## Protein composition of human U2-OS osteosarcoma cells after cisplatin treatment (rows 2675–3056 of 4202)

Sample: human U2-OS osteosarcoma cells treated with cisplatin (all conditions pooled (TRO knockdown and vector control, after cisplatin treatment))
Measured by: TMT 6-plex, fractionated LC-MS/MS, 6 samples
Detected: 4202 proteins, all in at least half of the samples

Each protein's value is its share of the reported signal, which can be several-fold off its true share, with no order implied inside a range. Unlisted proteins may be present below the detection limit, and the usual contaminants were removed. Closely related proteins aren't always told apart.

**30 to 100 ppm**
ABCF3 [Q9NUQ8]
ABHD17B [Q5VST6]
ACADL [P28330]
ACTG1 [P63261]
ADAM15 [Q13444]
ADCY7 [P51828]
ADD1 [P35611]
AGO2 [Q9UKV8]
AGPAT1 [Q99943]
AKAP9 [Q99996]
ALG6 [Q9Y672]
ANKFY1 [Q9P2R3]
ANTXR1 [Q9H6X2]
ANXA3 [P12429]
APTX [Q7Z2E3]
ARHGAP10 [A1A4S6]
ARMC1 [Q9NVT9]
ARMCX1 [Q9P291]
ARPC1B [O15143]
ATF7 [P17544]
ATP5ME [P56385]
ATP6AP2 [O75787]
ATPAF2 [Q8N5M1]
BAX [Q07812]
BCL2L13 [Q9BXK5]
BCL7C [Q8WUZ0]
BIRC5 [O15392]
BLMH [Q13867]
BLVRA [P53004]
BTN2A1 [Q7KYR7]
C1GALT1C1 [Q96EU7]
C3 [P01024]
C8orf82 [Q6P1X6]
CADM4 [Q8NFZ8]
CANT1 [Q8WVQ1]
CAPNS1 [P04632]
CCDC127 [Q96BQ5]
CCDC9 [Q9Y3X0]
CD46 [P15529]
CDCA8 [Q53HL2]
CDS2 [O95674]
CENPC [Q03188]
CEP131 [Q9UPN4]
CGGBP1 [Q9UFW8]
CHCHD6 [Q9BRQ6]
CHD3 [Q12873]
CHD9 [Q3L8U1]
CHLSN [Q9BRJ6]
CHMP6 [Q96FZ7]
CKMT1A [P12532]
CLASRP [Q8N2M8]
CLK3 [P49761]
CLOCK [O15516]
CLP1 [Q92989]
CLSTN1 [O94985]
COA3 [Q9Y2R0]
COA7 [Q96BR5]
COIL [P38432]
COL11A1 [P12107]
COL16A1 [Q07092]
COPG2 [Q9UBF2]
COPZ1 [P61923]
COQ5 [Q5HYK3]
COX14 [Q96I36]
COX20 [Q5RI15]
CPS1 [P31327]
CT45A10 [P0DMU9]
CYB5A [P00167]
CYBC1 [Q9BQA9]
CYC1 [P08574]
CYCS [P99999]
DAB2 [P98082]
DAZAP1 [Q96EP5]
DCPS [Q96C86]
DCTN5 [Q9BTE1]
DCXR [Q7Z4W1]
DDX51 [Q8N8A6]
DGKA [P23743]
DHX36 [Q9H2U1]
DLGAP5 [Q15398]
DNMT3A [Q9Y6K1]
DPY30 [Q9C005]
DPYSL3 [Q14195]
DTYMK [P23919]
EDEM3 [Q9BZQ6]
EEF1E1 [O43324]
EFL1 [Q7Z2Z2]
EFR3A [Q14156]
EI24 [O14681]
EIF1AX [P47813]
EIF2B1 [Q14232]
EIF3F [O00303]
ELAVL2 [Q12926]
ELFN1 [P0C7U0]
EMB [Q6PCB8]
EMC8 [O43402]
EMSY [Q7Z589]
ENO2 [P09104]
EOGT [Q5NDL2]
EPC1 [Q9H2F5]
ERCC3 [P19447]
EXOSC8 [Q96B26]
FABP5 [Q01469]
FAM111A [Q96PZ2]
FAM210A [Q96ND0]
FAS [P25445]
FASTKD1 [Q53R41]
FBXO28 [Q9NVF7]
FCF1 [Q9Y324]
FKBP7 [Q9Y680]
FMNL3 [Q8IVF7]
FUCA1 [P04066]
FXR2 [P51116]
FZD2 [Q14332]
FZD6 [O60353]
G3BP2 [Q9UN86]
GCLC [P48506]
GDAP2 [Q9NXN4]
GFM2 [Q969S9]
GGT7 [Q9UJ14]
GLRX5 [Q86SX6]
GNAI1 [P63096]
GNL2 [Q13823]
GNPDA1 [P46926]
GOLGA2 [Q08379]
GPC1 [P35052]
GPRIN1 [Q7Z2K8]
GTF2E2 [P29084]
GTPBP8 [Q8N3Z3]
HAX1 [O00165]
HERC2 [O95714]
HMGN4 [O00479]
HTT [P42858]
IGFBP7 [Q16270]
ILKAP [Q9H0C8]
IMPA1 [P29218]
INSR [P06213]
INTS7 [Q9NVH2]
ISCU [Q9H1K1]
JADE1 [Q6IE81]
JADE3 [Q92613]
JPT2 [Q9H910]
KAT8 [Q9H7Z6]
KIAA0319L [Q8IZA0]
KIAA1217 [Q5T5P2]
KIAA2013 [Q8IYS2]
KIN [O60870]
LAMTOR2 [Q9Y2Q5]
LGALS3BP [Q08380]
LNPEP [Q9UIQ6]
LPCAT4 [Q643R3]
LRRC40 [Q9H9A6]
LSM14B [Q9BX40]
LSR [Q86X29]
LUC7L [Q9NQ29]
LYPLA2 [O95372]
LZIC [Q8WZA0]
MAD1L1 [Q9Y6D9]
MAFK [O60675]
MAGEA1 [P43355]
MARCHF5 [Q9NX47]
MARK3 [P27448]
MAZ [P56270]
MBD1 [Q9UIS9]
MCAT [Q8IVS2]
MCRIP1 [C9JLW8]
MED12 [Q93074]
MED24 [O75448]
MEPCE [Q7L2J0]
MGA [Q8IWI9]
MGAT1 [P26572]
MGST3 [O14880]
MICALL1 [Q8N3F8]
MIDEAS [Q6PJG2]
MPDU1 [O75352]
MRE11 [P49959]
MRM1 [Q6IN84]
MRPL14 [Q6P1L8]
MRPL27 [Q9P0M9]
MRPL28 [Q13084]
MRPL32 [Q9BYC8]
MRPL51 [Q4U2R6]
MRPL55 [Q7Z7F7]
MRPS18A [Q9NVS2]
MRPS25 [P82663]
MRPS6 [P82932]
MRS2 [Q9HD23]
MTA1 [Q13330]
MTARC1 [Q5VT66]
MTG1 [Q9BT17]
MTHFS [P49914]
MTMR1 [Q13613]
MTX1 [Q13505]
MYO9B [Q13459]
NANS [Q9NR45]
NCAM1 [P13591]
NCK2 [O43639]
NDUFAF7 [Q7L592]
NEDD4 [P46934]
NEDD8 [Q15843]
NEO1 [Q92859]
NFIX [Q14938]
NHERF2 [Q15599]
NIPA1 [Q7RTP0]
NOB1 [Q9ULX3]
NSD1 [Q96L73]
NSD3 [Q9BZ95]
NUDT2 [P50583]
NUF2 [Q9BZD4]
OGT [O15294]
ORC4 [O43929]
OSBPL5 [Q9H0X9]
OSMR [Q99650]
OTUB1 [Q96FW1]
OXNAD1 [Q96HP4]
OXSR1 [O95747]
P3H2 [Q8IVL5]
PALM [O75781]
PAPSS1 [O43252]
PARD6B [Q9BYG5]
PATJ [Q8NI35]
PCCB [P05166]
PCM1 [Q15154]
PCMT1 [P22061]
PCYOX1L [Q8NBM8]
PDGFRB [P09619]
PDLIM4 [P50479]
PDXDC1 [Q6P996]
PFDN4 [Q9NQP4]
PFKM [P08237]
PGM2 [Q96G03]
PHF2 [O75151]
PHF23 [Q9BUL5]
PIGG [Q5H8A4]
PIN4 [Q9Y237]
PIP5K1A [Q99755]
PLCD3 [Q8N3E9]
PLEKHA7 [Q6IQ23]
PLP2 [Q04941]
PLPP3 [O14495]
PLS1 [Q14651]
POLR1G [O15446]
POLR2L [P62875]
POM121 [Q96HA1]
PPFIBP1 [Q86W92]
PPIL1 [Q9Y3C6]
PPIL2 [Q13356]
PPM1A [P35813]
PPP1CC [P36873]
PPP1R18 [Q6NYC8]
PPP1R7 [Q15435]
PPP1R9B [Q96SB3]
PPP2R2A [P63151]
PRIM1 [P49642]
PRNP [P04156]
PROS1 [P07225]
PRPF18 [Q99633]
PRPF38B [Q5VTL8]
PSMB1 [P20618]
PSMB6 [P28072]
PTGES3 [Q15185]
PTGR1 [Q14914]
PTMS [P20962]
PTPN23 [Q9H3S7]
QPCTL [Q9NXS2]
QTRT2 [Q9H974]
RAB33B [Q9H082]
RAB5B [P61020]
RAD50 [Q92878]
RBFA [Q8N0V3]
RCOR1 [Q9UKL0]
RDH14 [Q9HBH5]
RER1 [O15258]
RFTN1 [Q14699]
RHEB [Q15382]
RHOT1 [Q8IXI2]
RIC8A [Q9NPQ8]
RLF [Q13129]
RO60 [P10155]
ROMO1 [P60602]
RPA2 [P15927]
RPRD1A [Q96P16]
RRP36 [Q96EU6]
RRP7A [Q9Y3A4]
RSPRY1 [Q96DX4]
RYBP [Q8N488]
SACS [Q9NZJ4]
SAMHD1 [Q9Y3Z3]
SBF1 [O95248]
SCAF1 [Q9H7N4]
SCARA3 [Q6AZY7]
SCPEP1 [Q9HB40]
SEC22A [Q96IW7]
SEC24A [O95486]
SELENOF [O60613]
SEMA4C [Q9C0C4]
SEMA4D [Q92854]
SEMA7A [O75326]
SENP1 [Q9P0U3]
SERINC1 [Q9NRX5]
SERPINE2 [P07093]
SF3B5 [Q9BWJ5]
SH3BP4 [Q9P0V3]
SHPRH [Q149N8]
SIRT6 [Q8N6T7]
SKIC3 [Q6PGP7]
SLC12A9 [Q9BXP2]
SLC25A20 [O43772]
SLC25A36 [Q96CQ1]
SLC30A1 [Q9Y6M5]
SLC38A1 [Q9H2H9]
SLC4A2 [P04920]
SLC4A7 [Q9Y6M7]
SLC67A1 [Q96BI1]
SLC9A7 [Q96T83]
SLCO2A1 [Q92959]
SMG6 [Q86US8]
SMTN [P53814]
SNIP1 [Q8TAD8]
SNRPD1 [P62314]
SNX12 [Q9UMY4]
SNX3 [O60493]
SREBF2 [Q12772]
SREK1 [Q8WXA9]
SRFBP1 [Q8NEF9]
SRPK2 [P78362]
STAU2 [Q9NUL3]
STK3 [Q13188]
STX7 [O15400]
SURF1 [Q15526]
SYPL1 [Q16563]
SYS1 [Q8N2H4]
SYVN1 [Q86TM6]
TAOK1 [Q7L7X3]
TAP1 [Q03518]
TAPBP [O15533]
TEFM [Q96QE5]
TERF2 [Q15554]
TEX2 [Q8IWB9]
TEX264 [Q9Y6I9]
TFB1M [Q8WVM0]
TGFB1 [P01137]
THOC7 [Q6I9Y2]
THY1 [P04216]
TIMELESS [Q9UNS1]
TIMM10B [Q9Y5J6]
TIMM23 [O14925]
TIMM9 [Q9Y5J7]
TLN2 [Q9Y4G6]
TMEM106B [Q9NUM4]
TMEM223 [A0PJW6]
TMEM39B [Q9GZU3]
TMEM41A [Q96HV5]
TMEM94 [Q12767]
TMUB1 [Q9BVT8]
TNPO3 [Q9Y5L0]
TOLLIP [Q9H0E2]
TOM1 [O60784]
TOMM5 [Q8N4H5]
TRAM1 [Q15629]
TTC17 [Q96AE7]
TUBG1 [P23258]
UBE2S [Q16763]
UBE4A [Q14139]
UBXN4 [Q92575]
UHRF2 [Q96PU4]
UNC13D [Q70J99]
USF2 [Q15853]
VKORC1L1 [Q8N0U8]
VPS11 [Q9H270]
WARS2 [Q9UGM6]
WDR11 [Q9BZH6]
WRN [Q14191]
XPNPEP1 [Q9NQW7]
XRCC4 [Q13426]
YEATS4 [O95619]
YIPF4 [Q9BSR8]
YTHDF2 [Q9Y5A9]
ZNF384 [Q8TF68]
ZNF532 [Q9HCE3]
ZNF592 [Q92610]
ZNF687 [Q8N1G0]